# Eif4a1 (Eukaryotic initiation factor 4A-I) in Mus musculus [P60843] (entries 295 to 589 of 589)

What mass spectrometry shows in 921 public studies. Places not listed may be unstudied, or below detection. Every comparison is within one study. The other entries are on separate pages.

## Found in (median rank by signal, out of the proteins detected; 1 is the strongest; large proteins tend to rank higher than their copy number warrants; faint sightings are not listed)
  lung endothelial cells; #260 of 900 (1 study)
  liver-recruited macrophages; #600 of 4600 (1 study)
  frontal cortex; #600 of 4200 (3 studies, 480 to 1100)
  right atrium; #690 of 5500 (2 studies, 450 to 930)
  NSC-34 cells; #740 of 6300 (1 study)
  cortical astrocytes; #580 of 3900 (2 studies, 170 to 990)
  astrocytes; #800 of 6800 (2 studies, 480 to 1100)
  MH22a cells; #780 of 6300 (1 study)
  sperm; #640 of 4200 (3 studies, 340 to 910)
  medial forebrain bundle; #390 of 1500 (1 study)
  skeletal muscle endothelial cells; #290 of 810 (1 study)
  primary hepatocytes; #720 of 4900 (2 studies, 360 to 1100)
  soleus muscle; #670 of 4200 (7 studies, 200 to 1100)
  subcutaneous adipose tissue; #820 of 6200 (2 studies, 260 to 1400)
  brainstem; #740 of 5000 (2 studies, 120 to 1400)
  superior mesenteric artery; #520 of 2400 (1 study)
  visceral adipose tissue; #850 of 6300 (2 studies, 250 to 1400)
  dentate gyrus granule cell layer; #670 of 3700 (1 study)
  ventral mesencephalon; #420 of 1500 (1 study)
  dendritic cells; #260 of 560 (1 study)
  tibialis anterior muscle; #490 of 1900 (4 studies, 380 to 610)
  right ventricle; #810 of 4800 (4 studies, 430 to 2600)
  muscle; #700 of 3500 (2 studies, 270 to 1100)
  extensor digitorum longus muscle; #690 of 3400 (2 studies, 490 to 900)
  hippocampal CA pyramidal cell layer; #740 of 3800 (1 study)
  caudate putamen; #470 of 1500 (1 study)
  rod photoreceptors; #400 of 1100 (1 study)
  tendon; #600 of 2300 (1 study)
  brain; #840 of 4400 (45 studies, middle half 410 to 1300)
  skeletal muscle; #740 of 3300 (15 studies, middle half 300 to 1100)
  ascites; #490 of 1500 (2 studies, 380 to 600)
  spinal cord; #750 of 3300 (5 studies, 130 to 1700)
  heart left ventricle; #670 of 2500 (8 studies, middle half 420 to 950)
  kidney cortex; #550 of 1700 (2 studies, 420 to 680)
  cerebellum; #990 of 5500 (9 studies, middle half 460 to 1100)
  hippocampal graft (Homo sapiens with Mus musculus); #1200 of 7600 (1 study)
  rectus femoris muscle; #730 of 2700 (1 study)
  blood plasma; #430 of 890 (4 studies, 39 to 580)
  hippocampus; #930 of 4200 (43 studies, middle half 650 to 1300)
  cerebral cortex; #980 of 4500 (15 studies, middle half 390 to 1300)
  brain endothelial cells; #800 of 3100 (7 studies, 170 to 1300)
  olfactory bulb; #890 of 3600 (3 studies, 470 to 940)
  heart endothelial cells; #420 of 820 (1 study)
  renal proximal tubule cells; #680 of 2000 (1 study)
  Purkinje cells; #790 of 2600 (1 study)
  colon epithelium (Mus musculus with Citrobacter rodentium); #1200 of 6300 (1 study)
  cone photoreceptors; #520 of 1100 (1 study)
  prefrontal cortex; #1200 of 5600 (4 studies, 370 to 1500)
  aortic root; #790 of 2400 (1 study)
  cerebral microvessels; #850 of 2300 (1 study)
  thalamus; #1300 of 5200 (2 studies, 400 to 2200)
  flexor digitorum brevis muscle; #750 of 1700 (1 study)
  nucleus accumbens; #780 of 1600 (3 studies, 450 to 1000)
  cardiomyocytes; #840 of 1800 (3 studies, 450 to 1000)
  ventral tegmental area; #1100 of 3200 (1 study)
  hepatocytes; #1200 of 3900 (5 studies, 180 to 2100)
  cortex; #1200 of 3400 (4 studies, 930 to 1900)
  triceps brachii muscle; #920 of 2000 (1 study)
  medial prefrontal cortex; #1000 of 2400 (1 study)
  motor cortex; #1100 of 2100 (1 study)
  hypothalamus; #1500 of 3900 (9 studies, middle half 1300 to 2200)
  cerebrospinal fluid; #1200 of 2000 (2 studies)
  urine; #1300 of 2000 (1 study)
  muscle-tendon junction; #1900 of 3400 (1 study)

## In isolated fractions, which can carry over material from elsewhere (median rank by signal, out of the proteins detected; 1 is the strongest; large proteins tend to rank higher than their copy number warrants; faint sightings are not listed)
  embryonic stem cells, cytosol; #18 of 3300 (1 study)
  J774 macrophages, light membranes; #21 of 3100 (1 study)
  C2C12 cells, cytoplasm; #39 of 6900 (1 study)
  stem cells, chromatin; #41 of 4300 (1 study)
  pancreas, soluble fraction; #53 of 4000 (1 study)
  embryonic fibroblasts, membranes; #71 of 3700 (1 study)
  embryonic fibroblasts, cytoplasm; #57 of 2000 (1 study)
  E0771 LM2 cells, plasma membrane; #82 of 3300 (1 study)
  GT1-7 cells, mitochondria; #86 of 3400 (1 study)
  epiblast stem cells, chromatin; #98 of 4000 (1 study)
  embryonic stem cells, nuclear extract; #90 of 3200 (2 studies, 42 to 140)
  hepatocytes, culture medium; #60 of 1400 (1 study)
  RAW264.7 cells, phagosomes; #92 of 2800 (1 study)
  liver, extracellular matrix; #99 of 2800 (1 study)
  intestinal organoids, mitochondria; #100 of 2700 (1 study)
  bone marrow, cytoplasm; #170 of 7300 (1 study)
  primary myoblasts, cytoplasm; #120 of 3800 (1 study)
  pancreas, extracellular matrix-enriched fraction; #71 of 1200 (1 study)
  GT1-7 cells, light organelle pellet; #120 of 3500 (1 study)
  iKras PDAC cells, OOPS organic phase; #110 of 2600 (1 study)
  hepatic stellate cells, cytosol; #120 of 3100 (1 study)
  MH-S cells, extracellular vesicles; #140 of 4300 (1 study)
  cortical cultures, culture medium (Mus musculus with Human alphaherpesvirus 1); #110 of 2600 (1 study)
  small intestine, extracellular vesicles; #64 of 900 (1 study)
  early differentiated embryonic stem cells, chromatin; #140 of 4200 (1 study)
  embryonic stem cells, nucleus; #140 of 4200 (3 studies, 34 to 570)
  SCLC cells, extracellular vesicles; #110 of 2300 (1 study)
  small intestinal epithelial cells, cytosol; #160 of 4900 (1 study)
  astrocytes, culture medium; #140 of 3400 (1 study)
  4T1 cells, big extracellular vesicles; #59 of 620 (1 study)
  bone marrow, membranes; #230 of 8500 (1 study)
  MIN6 cells, extracellular vesicles; #84 of 1100 (1 study)
  bone marrow-derived macrophages, culture medium; #90 of 1200 (1 study)
  liver, cytoplasm; #210 of 6600 (1 study)
  frontal cortex, synaptosomes; #140 of 3000 (1 study)
  dermal microvascular endothelial cells, extracellular vesicles; #150 of 3300 (1 study)
  Neuro-2a cells, soluble fraction; #95 of 1300 (1 study)
  cytotoxic T cells, extracellular vesicles; #110 of 1500 (1 study)
  brain endothelial cells, extracellular vesicles; #200 of 4900 (1 study)
  brain endothelial cells, culture medium; #130 of 2000 (1 study)
  embryonic stem cells, chromatin; #170 of 3400 (6 studies, 78 to 600)
  testis, 80S ribosomes; #110 of 1400 (1 study)
  T-cell blasts, T-cell immunological synaptosomes; #170 of 3300 (1 study)
  4T1 cells, small extracellular vesicles; #180 of 3300 (2 studies, 84 to 280)
  mesothelial cells, cytosol; #210 of 4200 (1 study)
  pancreatic cancer cells, culture medium; #170 of 2800 (1 study)
  embryonic stem cells, mitotic chromosomes; #190 of 3100 (1 study)
  lens, membranes; #62 of 330 (1 study)
  pluripotent stem cells, chromatin; #260 of 5600 (1 study)
  cytotoxic T cells, culture medium; #110 of 1000 (1 study)
  retina, membranes; #230 of 4200 (1 study)
  embryonic fibroblasts, culture medium; #170 of 2300 (2 studies, 110 to 220)
  Tm1 cells, culture medium; #110 of 940 (1 study)
  Melan-a cells, culture medium; #110 of 850 (1 study)
  cortical cultures, culture medium; #190 of 2500 (1 study)
  lung, extracellular vesicles; #240 of 3600 (1 study)
  primary neurons, culture medium; #89 of 470 (1 study)
  iKras PDAC cells, RNA-bound proteins (OOPS interface); #190 of 2200 (1 study)
  liver, post-nuclear supernatant; #260 of 3800 (1 study)
  gonadal white adipocytes, culture medium; #360 of 6900 (1 study)
  MIN6 cells, culture medium; #140 of 1100 (1 study)
  brown adipocytes, mitochondria; #250 of 3200 (1 study)
  cultured cancer cell lines, extracellular vesicles; #160 of 1400 (1 study)
  bone marrow neutrophils, neutrophil extracellular traps; #310 of 4600 (1 study)
  heart left ventricle, soluble fraction; #340 of 5500 (1 study)
  brain microvessels, microvascular fragments; #440 of 9100 (1 study)
  lung, nuclear extract; #410 of 7400 (1 study)
  cancer-associated fibroblasts, culture medium; #280 of 3400 (1 study)
  hippocampus, cytosol; #430 of 7800 (1 study)
  4T1 cells, extracellular vesicles; #160 of 1100 (1 study)
  T cells, extracellular vesicles; #120 of 620 (1 study)
  C2C12 cells, extracellular vesicles; #120 of 540 (1 study)
  mesothelial cells, membranes; #390 of 6000 (1 study)
  T-cell blasts, exosomes; #280 of 3100 (1 study)
  8661 pancreatic cancer cells, culture medium; #260 of 2600 (1 study)
  9091 pancreatic cancer cells, culture medium; #280 of 2700 (1 study)
  neocortex, 80S ribosomes; #250 of 2200 (1 study)
  liver, nucleus; #280 of 2800 (1 study)
  MC38 cells, culture medium; #230 of 1800 (1 study)
  embryonic stem cells, ribosome pellet; #150 of 730 (1 study)
  B16-F10 cells, protein aggregates; #210 of 1400 (1 study)
  bone marrow neutrophils, neutrophil extracellular traps (Mus musculus with SFTS virus); #380 of 4200 (1 study)
  cerebral cortex, cytosol; #550 of 8200 (1 study)
  liver, nuclear extract; #490 of 6500 (1 study)
  tail tendon, soluble fraction; #310 of 2600 (1 study)
  C2C12 cells, nucleus; #470 of 5800 (1 study)
  K7M2 cells, extracellular vesicles; #170 of 700 (1 study)
  C2C12 myotubes, culture medium; #220 of 1200 (1 study)
  bone marrow-derived macrophages, extracellular vesicles; #180 of 830 (1 study)
  reprogrammed hepatocytes, culture medium; #260 of 1700 (1 study)
  embryonic stem cells, acid-extracted histones; #220 of 1200 (1 study)
  embryonic stem cells, ribosome-associated proteins; #180 of 730 (1 study)
  cortical neurons, axons; #220 of 1100 (1 study)
  retina photoreceptor segments, photoreceptor segments; #370 of 3000 (1 study)
  dental epithelium, cytoplasm; #190 of 790 (1 study)
  liver, extracellular vesicles; #250 of 1400 (1 study)
  bone marrow c-Kit+ cells, culture medium; #220 of 1000 (1 study)
  kidney, nuclear extract; #590 of 7200 (1 study)
  liver, membranes; #410 of 3500 (1 study)
  striatum, synaptosomes; #630 of 7800 (1 study)
  small intestinal epithelial cells, membranes; #570 of 6400 (1 study)
  brain, nucleus; #400 of 3100 (1 study)
  M1 myeloid leukemia cells, cell surface; #230 of 990 (1 study)
  neocortex, polysomes; #330 of 2000 (1 study)
  Melan-A cells, extracellular vesicles; #220 of 830 (1 study)
  3T3-J2 fibroblasts, culture medium; #250 of 1100 (1 study)
  RAW264.7 cells, exosomes; #220 of 790 (1 study)
  induced regulatory T cells, cell surface; #370 of 2400 (1 study)
  cortical neuron soma, soma; #590 of 5800 (1 study)
  B16-F10 cells, extracellular vesicles; #300 of 1400 (2 studies, 270 to 330)
  hepatic stellate cells, membranes; #500 of 3900 (1 study)
  lung, soluble fraction; #370 of 1900 (1 study)
  B16-F1R2 cells, extracellular vesicles; #340 of 1500 (1 study)
  inferior colliculus, synaptosome-enriched P2 fraction; #600 of 4700 (1 study)
  bone marrow-derived dendritic cells, phagosomes; #420 of 2300 (1 study)
  kidney, extracted fraction; #440 of 2300 (1 study)
  heart, decellularized extracellular matrix; #470 of 2600 (1 study)
  spleen, integral membranes; #430 of 2200 (1 study)
  hippocampus, soluble fraction; #360 of 1500 (1 study)
  B16-F1 cells, extracellular vesicles; #360 of 1500 (1 study)
  brown adipose tissue, mitochondria; #610 of 4300 (1 study)
  liver, mitochondria; #490 of 2700 (1 study)
  heart, membranes; #580 of 3800 (2 studies, 430 to 730)
  cerebellar neurons, axons; #330 of 1100 (1 study)
  cortical neurons, membranes; #430 of 1900 (1 study)
  lung, insoluble fraction; #450 of 2000 (1 study)
  retina outer nuclear layer, outer nuclear layer; #610 of 3200 (1 study)
  primary hepatocytes, insoluble fraction; #520 of 2200 (1 study)
  cerebral cortex, synaptosomes; #990 of 6400 (2 studies, 660 to 1300)
  cerebral cortex, synaptoneurosomes; #1200 of 8600 (1 study)
  hippocampus, synaptosomes; #960 of 4900 (4 studies, 690 to 1300)
  synaptosomes; #760 of 3000 (1 study)
  gastrocnemius muscle, soluble fraction; #980 of 4300 (1 study)
  heart, mitochondria; #850 of 3000 (1 study)
  cortical neuron neurites, neurites; #1000 of 4500 (1 study)
  brain, pericentric heterochromatin; #840 of 2800 (1 study)

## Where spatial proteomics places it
  cytosol; RAW264.7 cells
  cytoplasm; liver

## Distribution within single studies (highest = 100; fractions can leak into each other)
  blastocyst 100, morula 57, germinal vesicle oocytes 50, 2-cell embryo 47, down to 8-cell embryo 40
  liver 100, kidney 54, brain 32
  thymus 100, spleen 56, lung 24, kidney 14
  liver nucleus 100, brain nucleus 53, brain pericentric heterochromatin 11, liver pericentric heterochromatin 6
  BV-2 cells 100, cultured microglia 90, microglia 28
  liver 100, kidney 64, brain 47
  bone marrow 100, spleen 86, small intestine 82, liver 77, down to heart 28
  fractions of neural stem cells: cytosol 100, whole 66, nucleus 15
  fractions of 4T1 cells: blebbisomes 100, large extracellular vesicles 71, small extracellular vesicles 61, 2800 g pellet 15, down to motile vesicles 12

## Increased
  angiotensin II infusion vs saline, in aorta segments of adult male Apoe-/- mice: 1.7-fold (n=48)
  LPS + IL-4 stimulation vs naive, in primary B cells from mouse lymph nodes, activated in culture: 2.6-fold (n=3)
  activated vs naive, in primary B cells from mouse lymph nodes: 3.4-fold (n=3)
  LPS and IL-4 (24 h) vs naive, in CD19+ B cells sorted from lymph nodes of adult C57BL/6 mice: 4-fold (n=3)
  anti-CD40 (40 h) vs naive, in B cells purified from lymph nodes of adult C57BL/6 mice: 2-fold (n=3)
  anti-CD40 + IL-4 (40 h) vs naive, in B cells purified from lymph nodes of adult C57BL/6 mice: 2.6-fold (n=3)
  anti-IgM (40 h) vs naive, in B cells purified from lymph nodes of adult C57BL/6 mice: 4.1-fold (n=3)
  anti-IgM + anti-CD40 (40 h) vs naive, in B cells purified from lymph nodes of adult C57BL/6 mice: 4.5-fold (n=3); this study has 2 more such comparisons
  blastocyst vs full-grown oocyte, in blastocysts from C57BL/6J female x PWK/PhJ male mice, cultured in vitro from 8-cell embryos vs full-grown oocytes of C57BL/6J female mice: 1.7-fold (n=2)
  CD3/CD28 stimulation for 48 h vs not stimulated, Foxk1 knockout, in CD8+ T cells from wild-type mice: 1.7-fold (n=4)
  day 3 vs day 0 of reprogramming, CYLD-deficient, in mouse embryonic fibroblasts and early iPSC colonies during reprogramming with Yamanaka factors: 2-fold (n=3)
  8 weeks high-fat diet vs 8 weeks regular chow, in epididymal visceral white adipose tissue of mice: 1.8-fold (n=5)
  4 weeks high-fat diet then 4 weeks chow vs 8 weeks regular chow, in epididymal visceral white adipose tissue of mice: 1.7-fold (n=5)
  COX10 knockout vs wild type, in gastrocnemius muscle of adult male mice: 1.6-fold (n=3)
  Bud23 knockout (Mck-Cre) vs Cre-negative littermate control, in hearts of 26-day-old Bud23 fl/fl mice: 2.3-fold (n=3)
  heterozygous Chchd10 mutant knock-in vs wild type, in heart tissue of mice: 1.6-fold (n=4)
  cardiac-specific Cox10 knockout vs wild type, in heart of young mice: 1.4-fold (n=5)
  MYC-driven hepatocellular carcinoma (MYC on) vs normal liver (MYC off), in liver of LAP-tTA/tetO-MYC mice: 2.9-fold (n=9)
  NRF1 knockout vs control, in liver of adult C57BL/6 mice: 1.5-fold (n=12)
  R3327-5'A cell injection (lung metastases) vs PBS injection, in tumor interstitial fluid from lungs of adult mice: 3.3-fold (n=5)
  24 h activation with anti-CD3/CD28 vs resting, young mice, in naive CD4+ T cells purified from spleens of mice: 2.4-fold (n=3)
  24 h 2D culture of primary hepatocytes vs whole liver, in primary hepatocytes isolated from liver of adult male C57BL/6NTac mice and 2D-cultured vs liver of adult male C57BL/6NTac mice: 3.8-fold (n=8)
  p300/CBP double knockout (day 5) vs wild type, in tibialis anterior skeletal muscle of adult mice: 1.4-fold (n=3)
  activated (CD11a-positive) vs control (CD11a-negative) CD4+ T cells, in wild-type mice, in flow-sorted splenic CD4+ T cells from Plasmodium chabaudi-infected mice at day 6 of infection: 1.5-fold (n=3)
  corneal abrasion (18 h) vs basal, in Pax6+/+ mice, in tears of adult female mice: 1.5-fold (n=5)

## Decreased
  trametinib plus nintedanib (7 days) vs untreated, in secreted proteins in concentrated culture supernatant of mouse 9091 pancreatic cancer cells: 1.9-fold (n=3)
  Eif4a1 knockout vs wild type, in splenic B cells from Cd23-cre mice activated for 24 h on CD40L-expressing feeder cells with IL-4: 4.1-fold (n=3)
  Myc knockout vs control, in splenic follicular B cells from mice, sorted and activated in culture with anti-IgM and IL-4 for 24 h: 1.6-fold (n=3)
  rapamycin vs no rapamycin, both with anti-IgM + anti-CD40 + IL-4, in primary B cells from mouse lymph nodes, activated in culture: 1.6-fold (n=3)
  quizartinib (24 h) vs untreated, in mouse Ba/F3 cells expressing FLT3-ITD with the insertion in the juxtamembrane domain: 1.6-fold (n=4)
  quizartinib (24 h) vs untreated, in mouse Ba/F3 cells expressing FLT3-ITD with the insertion in the tyrosine kinase domain: 1.5-fold (n=4)
  midostaurin (100 nM, 24 h) vs untreated, in subcellular fractions of mouse Ba/F3 cells expressing FLT3-ITD in the juxtamembrane domain: 2-fold (n=3)
  mTOR inhibitor (5 days) vs normal E4.5, in single pre-implantation mouse embryos: 1.7-fold (n=4)
  4 weeks vs 1 week of age, in brain of C57BL/6J mice: 2.1-fold (n=9)
  wild-type C. rodentium-attached cells (6 dpi) vs uninfected, in EpCAM+ colonic epithelial cells sorted from distal colon of C57BL/6 mice: 2-fold (n=3)
  CRM12 C. rodentium-attached cells (6 dpi) vs uninfected, in EpCAM+ colonic epithelial cells sorted from distal colon of C57BL/6 mice: 1.9-fold (n=3)
  C. rodentium-attached vs non-attached cells, CRM12 infection at 6 dpi, in EpCAM+ colonic epithelial cells sorted from distal colon of C57BL/6 mice: 1.5-fold (n=3)
  ZNG1 mutant vs wild type, both with Beng50, in cultured mouse cells with mutant ZNG1 vs cultured mouse cells with wild-type ZNG1: 1.7-fold (n=4)
  2i + LIF medium vs serum + LIF medium, in chromatin purified by SPACE from 46C mouse embryonic stem cells: 2.5-fold (n=2)
  RAPIDASH eluate vs sucrose cushion pellet, in ribosome-associated proteins enriched by RAPIDASH from mouse E14 embryonic stem cells vs ribosome-containing sucrose cushion pellet from mouse E14 embryonic stem cells: 1.3-fold (n=3)
  high-fat diet-induced obesity vs chow-fed control, in inguinal white adipose tissue of adult male C57BL/6J mice: 1.9-fold (n=5)
  day 21 vs day 7 of osteogenic differentiation, in matrix vesicles isolated from extracellular matrix of MC3T3-E1 mouse osteoblast cultures: 1.7-fold (n=3)
  4F mini-oocytes (day 21) vs in vivo fully grown oocytes, in oocyte-like cells (mini-oocytes) induced in culture from mouse embryonic stem cells vs fully grown oocytes collected from ovaries of mice: 3.3-fold (n=3)
  8F mini-oocytes (day 21) vs in vivo fully grown oocytes, in oocyte-like cells (mini-oocytes) induced in culture from mouse embryonic stem cells vs fully grown oocytes collected from ovaries of mice: 2.9-fold (n=3)
  zygotene vs leptotene spermatocytes, in sorted male germ cells from mouse testis: 1.7-fold (n=3)

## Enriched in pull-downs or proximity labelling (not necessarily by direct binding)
  anti-MYT1L pull-down vs IgG control, in wild-type mice, in immunoprecipitates from brain hemispheres of newborn (P0) mice: 31-fold (n=3)
  anti-MYT1L pull-down vs IgG control, in heterozygous Myt1l mutant mice, in immunoprecipitates from brain hemispheres of newborn (P0) mice: 45-fold (n=3)
  anti-MYT1L pull-down vs IgG control, in homozygous Myt1l mutant mice, in immunoprecipitates from brain hemispheres of newborn (P0) mice: 33-fold (n=3)
  anti-mVenus IP of CPEB1 (T171A, S177A)-mVenus vs IgG control IP, in immunoprecipitates from mouse C2C12 myoblasts transfected with CPEB1 (T171A, S177A)-mVenus: quantified only in Mutant CPEB1 IP (n=2)
  anti-GR pull-down vs IgG pull-down, in wild-type cells, in anti-GR ChIP pull-downs from mouse embryonic fibroblasts: 8.2-fold (n=3)
  APEX2 labeling vs APEX2-negative control, in streptavidin pull-downs from medial forebrain bundle of adult mice with APEX2 expressed in dopaminergic neurons: 3.3-fold (n=4)
  UV-crosslinked vs non-crosslinked oligo-dT pull-down, normoxia, in oligo-dT pull-downs of mRNA-bound proteins from mouse mIMCD-3 cells: 2.6-fold (n=4)
  UV-crosslinked vs non-crosslinked oligo-dT pull-down, hypoxia, in oligo-dT pull-downs of mRNA-bound proteins from mouse mIMCD-3 cells: 4.2-fold (n=3)
  FLAG-Trnp1 pull-down vs untagged Trnp1 control, in anti-FLAG pull-downs from nuclear extracts of mouse P19 cells expressing Trnp1: 6.8-fold (n=3)
  5' cap0 ssRNA vs 5' hydroxyl ssRNA, in nucleic acid affinity pull-downs from lysates of mouse RAW 264.7 macrophages: 22-fold (n=4)
  5' cap1 ssRNA vs 5' hydroxyl ssRNA, in nucleic acid affinity pull-downs from lysates of mouse RAW 264.7 macrophages: 7.8-fold (n=4)
  5' cap0 dsRNA vs 5' hydroxyl dsRNA, in nucleic acid affinity pull-downs from lysates of mouse RAW 264.7 macrophages: 56-fold (n=4)
  APEX2 labeling vs APEX2-negative control, in streptavidin pull-downs from ventral midbrain of adult mice with APEX2 expressed in dopaminergic neurons: 5.7-fold (n=4)

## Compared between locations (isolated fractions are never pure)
  big EVs vs small EVs, in Mus musculus 4T1 cells: 1.8-fold higher (n=3)
  MoVes vs small EVs, in extracellular vesicles from mouse 4T1 breast cancer cells: 4.3-fold lower (n=3)
  MoVes vs large EVs, in extracellular vesicles from mouse 4T1 breast cancer cells: 6.6-fold lower (n=3)
  brain capillary fraction vs whole brain lysate, in Mus musculus: 3.3-fold lower (n=4)
  BFP-positive vs reporter-negative cells, in FACS-sorted cells from mouse embryonic stem cell-derived gastruloids: 1.6-fold higher (n=3)
  kidney vs brain, in Mus musculus: 1.7-fold higher (n=2)
  kidney vs brain, in Mus musculus: 1.3-fold higher (n=2)
  liver vs brain, in Mus musculus: 3.1-fold higher (n=2)
  liver vs brain, in Mus musculus: 2.1-fold higher (n=2)
  lung vs kidney, in Mus musculus: 1.6-fold higher (n=3)
  lung vs liver, in Mus musculus membranes: 1.6-fold lower (n=3)
  lung vs liver, ZT7, in Mus musculus nuclear extract: 1.7-fold lower (n=3)
  nucleus vs whole cell input, in mouse neural stem cells: 4.3-fold lower (n=4)
  nucleus vs cytosol, in mouse neural stem cells: 6.7-fold lower (n=4)
  sorted mast cells vs total peritoneal exudate cells, in Mus musculus: 1.6-fold lower (n=6)
  pDC vs cDC1, in Mus musculus: 1.5-fold lower (n=4)
  outer nuclear layer vs photoreceptor segments, in control mice, in Mus musculus: 2.1-fold lower (n=6)
  TIS vs parental cell lysate, in Mus musculus T-cell blasts: 1.7-fold lower (n=3)
  exosomes vs parental cell lysate, in Mus musculus T-cell blasts: 2.2-fold lower (n=3)
  exosomes vs parental cell lysate, in Mus musculus T-cell blasts: 1.6-fold lower (n=3)
  thymus vs spleen, in Mus musculus: 1.6-fold higher (n=3)

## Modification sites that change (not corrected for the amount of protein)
  K146 ubiquitination (K-ε-GG remnant) (P60843): high-fat diet vs low-fat diet, in liver of mice: quantified only in low-fat diet (n=5)
  Y197 phosphotyrosine (P60843): Fgfr2 lacking exon 18 vs full-length Fgfr2, in mouse NMuMG mammary epithelial cells stably expressing the indicated construct: 2.9-fold lower (n=3)
  Y250 phosphorylation (P60843): Fgfr2 lacking exon 18 fused to Bicc1 vs full-length Fgfr2 fused to Bicc1, in mouse NMuMG mammary epithelial cells stably expressing the indicated construct: 3.8-fold higher (n=3)
  Y250 phosphotyrosine (P60843): Fgfr2 lacking exon 18 vs full-length Fgfr2, in mouse NMuMG mammary epithelial cells stably expressing the indicated construct: 2.2-fold higher (n=3)
  Y48 phosphotyrosine (P60843): Fgfr2 lacking exon 18 vs full-length Fgfr2, in mouse NMuMG mammary epithelial cells stably expressing the indicated construct: 1.5-fold lower (n=3)